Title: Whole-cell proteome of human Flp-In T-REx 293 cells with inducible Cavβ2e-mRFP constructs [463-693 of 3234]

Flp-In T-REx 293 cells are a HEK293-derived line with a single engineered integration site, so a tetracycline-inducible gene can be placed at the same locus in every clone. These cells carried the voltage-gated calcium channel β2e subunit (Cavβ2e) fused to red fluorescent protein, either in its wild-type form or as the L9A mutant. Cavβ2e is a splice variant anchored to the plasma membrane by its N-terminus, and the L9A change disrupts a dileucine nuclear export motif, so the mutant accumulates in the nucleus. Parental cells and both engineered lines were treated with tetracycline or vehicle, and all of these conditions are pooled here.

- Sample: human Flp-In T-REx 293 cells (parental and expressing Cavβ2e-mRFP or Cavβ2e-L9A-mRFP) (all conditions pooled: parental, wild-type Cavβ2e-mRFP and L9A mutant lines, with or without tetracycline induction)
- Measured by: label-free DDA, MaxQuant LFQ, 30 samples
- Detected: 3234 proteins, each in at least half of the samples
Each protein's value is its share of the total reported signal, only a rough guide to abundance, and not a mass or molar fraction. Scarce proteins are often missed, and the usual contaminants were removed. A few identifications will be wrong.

rank	gene	protein_id	amount (ppm)
463	PSMD1	Q99460	430
464	DDX21	Q9NR30	430
465	PDLIM1	O00151	430
466	YARS1	P54577	430
467	EIF3F	O00303	430
468	PSMB5	P28074	430
469	TMED2	Q15363	420
470	PIN1	Q13526	420
471	KPNA3	O00505	420
472	RPL35A	P18077	420
473	MT-CO2	P00403	420
474	BCCIP	Q9P287	420
475	PBK	Q96KB5	420
476	EIF4A2	Q14240	420
477	MRTO4	Q9UKD2	410
478	CPSF6	Q16630	410
479	RTCB	Q9Y3I0	410
480	FDPS	P14324	410
481	RAD23B	P54727	410
482	GSR	P00390	410
483	SDHA	P31040	410
484	CNBP	P62633	410
485	ALDH1A2	O94788	410
486	COPA	P53621	410
487	CA2	P00918	410
488	MARS1	P56192	410
489	EIF4B	P23588	410
490	SKIC8	Q9GZS3	410
491	DPY30	Q9C005	410
492	BTF3L4	Q96K17	410
493	SNRPB/SNRPN	P14678	400
494	PSMD3	O43242	400
495	SRSF9	Q13242	400
496	PRKCSH	P14314	400
497	RRM1	P23921	400
498	SULT1A1/SULT1A2/SULT1A3/…	P50225	400
499	RBM39	Q14498	400
500	NDRG1	Q92597	400
501	GCN1	Q92616	400
502	ADH5	P11766	400
503	DRG1	Q9Y295	400
504	ACTL6A	O96019	400
505	FKBP3	Q00688	390
506	SAR1A	Q9NR31	390
507	CBX1	P83916	390
508	NPM3	O75607	390
509	MAT2A	P31153	390
510	HADHA	P40939	390
511	CAPRIN1	Q14444	390
512	TXNDC12	O95881	390
513	AGK	Q53H12	390
514	GLRX3	O76003	390
515	ARCN1	P48444	390
516	GSTP1	P09211	390
517	SEPTIN7	Q16181	390
518	ACOT7	O00154	390
519	PDCD6	O75340	390
520	UQCRFS1/UQCRFS1P1	P47985	390
521	SF3B4	Q15427	390
522	EIF3C/EIF3CL	Q99613	380
523	SNRNP70	P08621	380
524	DAZAP1	Q96EP5	380
525	PFKP	Q01813	380
526	DNAJC8	O75937	380
527	IPO8	O15397	380
528	BZW1	Q7L1Q6	380
529	LSM8	O95777	380
530	PNP	P00491	380
531	GNB2	P62879	380
532	DNAJA2	O60884	380
533	PPP2R2A	P63151	380
534	TLN1	Q9Y490	380
535	TIMM13	Q9Y5L4	370
536	IRS4	O14654	370
537	KARS1	Q15046	370
538	UQCRC1	P31930	370
539	EPPK1	P58107	370
540	RARS1	P54136	370
541	FABP5	Q01469	370
542	PSMB4	P28070	370
543	VBP1	P61758	370
544	S100A10	P60903	370
545	PSMD7	P51665	370
546	PSMC1	P62191	370
547	SNRPG/SNRPGP15	P62308	370
548	DYNLRB1	Q9NP97	360
549	RCC2	Q9P258	360
550	GSPT1	P15170	360
551	TXNDC17	Q9BRA2	360
552	ELOC	Q15369	360
553	UQCRC2	P22695	360
554	ATP5MF	P56134	360
555	MTREX	P42285	360
556	ATP1A1	P05023	360
557	ATP6V1B2	P21281	360
558	BLMH	Q13867	360
559	SF3B3	Q15393	360
560	DSTN	P60981	360
561	PSME3	P61289	360
562	ASNS	P08243	350
563	CALU	O43852	350
564	HNRNPL	P14866	350
565	HARS1	P12081	350
566	HAT1	O14929	350
567	UQCRH	P07919	350
568	PSMC3	P17980	350
569	CASK	O14936	350
570	ME2	P23368	350
571	CLNS1A	P54105	350
572	PSMD11	O00231	350
573	COX5B	P10606	350
574	GOT1	P17174	350
575	COPB1	P53618	350
576	ELAVL1	Q15717	350
577	CSNK2A1/CSNK2A3	P68400	340
578	ECH1	Q13011	340
579	PITPNB	P48739	340
580	EIF2S1	P05198	340
581	SERPINH1	P50454	340
582	MCM3	P25205	340
583	AIFM1	O95831	340
584	DNPH1	O43598	340
585	TTLL12	Q14166	340
586	PSMC6	P62333	340
587	KIF5B	P33176	340
588	SRRM1	Q8IYB3	340
589	RPL28	P46779	340
590	TPD52L2	O43399	340
591	LRPPRC	P42704	340
592	ATP6V1A	P38606	340
593	ATP5PF	P18859	340
594	TPM3	A0A087WWU8	330
595	MPP2	Q14168	330
596	IARS1	P41252	330
597	DCTPP1	Q9H773	330
598	SUPT16H	Q9Y5B9	330
599	PSMD12	O00232	330
600	RBM14	Q96PK6	330
601	DPYSL2	Q16555	330
602	PSMC2	P35998	330
603	RPA1	P27694	330
604	CNPY2	Q9Y2B0	330
605	SF3A1	Q15459	330
606	EIF3H	O15372	330
607	THRAP3	Q9Y2W1	330
608	MCM2	P49736	330
609	MYDGF	Q969H8	330
610	TIMM50	Q3ZCQ8	330
611	RSL1D1	O76021	330
612	NARS1	O43776	320
613	ATP5PB	P24539	320
614	HUWE1	Q7Z6Z7	320
615	MCM6	Q14566	320
616	GRSF1	Q12849	320
617	NOLC1	Q14978	320
618	ATP5MG	O75964	320
619	DDX39A	O00148	320
620	NUDT5	Q9UKK9	320
621	BUB3	O43684	320
622	RTRAF	Q9Y224	320
623	ETF1	P62495	320
624	CCAR2	Q8N163	320
625	FUBP3	Q96I24	320
626	MRPL37	Q9BZE1	320
627	SAFB	Q15424	320
628	UBE2M	P61081	320
629	RPL34	P49207	320
630	MSN	P26038	320
631	MYBBP1A	Q9BQG0	310
632	TBCB	Q99426	310
633	CAPZB	P47756	310
634	PSMD4	P55036	310
635	RNH1	P13489	310
636	LONP1	P36776	310
637	CPNE3	O75131	310
638	DYNC1LI1	Q9Y6G9	310
639	CAPNS1	P04632	310
640	ADSS2	P30520	310
641	CPNE1	Q99829	310
642	PGLS	O95336	310
643	CDC42	P60953	300
644	CBS	P35520	300
645	TP53	P04637	300
646	LRRC40	Q9H9A6	300
647	LMAN2	Q12907	300
648	HNRNPUL2	Q1KMD3	300
649	CHORDC1	Q9UHD1	300
650	KPNA6	O60684	300
651	DNM1L	O00429	300
652	YWHAH	Q04917	300
653	PPIF	P30405	300
654	SEPTIN2	Q15019	300
655	SNRPA	P09012	300
656	LUC7L2	Q9Y383	300
657	NDUFA8	P51970	300
658	RNPS1	Q15287	300
659	HSD17B4	P51659	300
660	ABCE1	P61221	300
661	ISYNA1	Q9NPH2	290
662	CLTA	P09496	290
663	NUP93	Q8N1F7	290
664	NMT1	P30419	290
665	AP1B1	Q10567	290
666	CDV3	Q9UKY7	290
667	PSMD10	O75832	290
668	SUMO1	P63165	290
669	PFDN2	Q9UHV9	290
670	DBN1	Q16643	290
671	EMG1	Q92979	290
672	SF3A3	Q12874	290
673	CYB5R3	P00387	290
674	PSMA3	P25788	290
675	BRIX1	Q8TDN6	290
676	KIFBP	Q96EK5	290
677	IDH3A	P50213	290
678	AIMP2	Q13155	290
679	RCN1	Q15293	290
680	DPYSL5	Q9BPU6	290
681	PTPA	Q15257	290
682	CBX5	P45973	290
683	VAT1	Q99536	290
684	HDAC2	Q92769	290
685	ERP29	P30040	280
686	MPST	P25325	280
687	NAXE	Q8NCW5	280
688	SURF4	O15260	280
689	LSM2	Q9Y333	280
690	HMGCS1	Q01581	280
691	MCTS1/MCTS2	Q9ULC4	280
692	PAFAH1B3	Q15102	280
693	VARS1	P26640	280